Title: Ankyrin 2 (ANK2), Macaca mulatta

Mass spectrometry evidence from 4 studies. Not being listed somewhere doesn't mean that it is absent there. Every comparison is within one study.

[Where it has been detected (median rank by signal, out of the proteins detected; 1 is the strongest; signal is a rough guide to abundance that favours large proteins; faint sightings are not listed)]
kidney	#730 of 5900 (1 study)
dorsolateral prefrontal cortex	#320 of 1100 (1 study)
heart	#640 of 3300 (1 study)
fallopian tube	#1300 of 6400 (1 study)
skin of back	#1200 of 5300 (1 study)
entorhinal cortex	#620 of 1300 (1 study)
cecum	#1400 of 6500 (1 study)
primary visual cortex	#690 of 1200 (1 study)
stomach	#1800 of 6600 (1 study)
hypothalamus	#2000 of 6100 (1 study)
skeletal muscle	#1200 of 2000 (1 study)
femoral vein	#1600 of 3300 (1 study)
supramarginal gyrus	#2300 of 6200 (1 study)
facial skin	#1800 of 3400 (1 study)
ovary	#2100 of 4400 (1 study)
carotid artery	#2100 of 4500 (1 study)
lung	#2500 of 6200 (1 study)
thyroid gland	#2300 of 5000 (1 study)
thymus	#2700 of 6800 (1 study)
femoral artery	#2000 of 3500 (1 study)
duodenum	#2800 of 5900 (1 study)
uterus	#2500 of 4800 (1 study)
spleen	#2900 of 6400 (1 study)
superior temporal gyrus	#2800 of 6000 (1 study)
ileocecum	#2700 of 5300 (1 study)
hippocampus	#2900 of 5800 (1 study)
aortic arch	#2900 of 4800 (1 study)
frontal pole	#3400 of 6000 (1 study)
liver	#3400 of 4900 (1 study)

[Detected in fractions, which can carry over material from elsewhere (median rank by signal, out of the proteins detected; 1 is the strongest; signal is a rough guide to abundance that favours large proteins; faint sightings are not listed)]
prefrontal cortex, heat-stable fraction	#11 of 1200 (1 study)
lens nucleus, water-insoluble fraction	#27 of 270 (1 study)

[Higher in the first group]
lens nucleus of female rhesus macaques; water-insoluble vs water-soluble fraction, young: 5.2× (n=4)
lens nucleus of female rhesus macaques; water-insoluble vs water-soluble fraction, old: 2.5× (n=4)